**Bowman-Birk type bran trypsin inhibitor (LOC100284348) in Zea mays**

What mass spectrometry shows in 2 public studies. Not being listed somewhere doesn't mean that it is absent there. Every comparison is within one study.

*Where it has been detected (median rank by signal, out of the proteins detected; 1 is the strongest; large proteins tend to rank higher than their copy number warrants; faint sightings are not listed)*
- leaf (Zea mays with Bipolaris maydis): no. 420 of 680 (1 study)

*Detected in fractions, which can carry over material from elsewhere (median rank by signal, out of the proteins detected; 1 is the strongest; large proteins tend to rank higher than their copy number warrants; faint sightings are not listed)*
- leaf, depleted of abundant proteins: no. 360 of 2100 (1 study)

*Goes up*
- drought (10 days) vs well-watered, in inbred B73, in RuBisCO-depleted leaf extracts of maize inbred B73: 1.7-fold (n=3)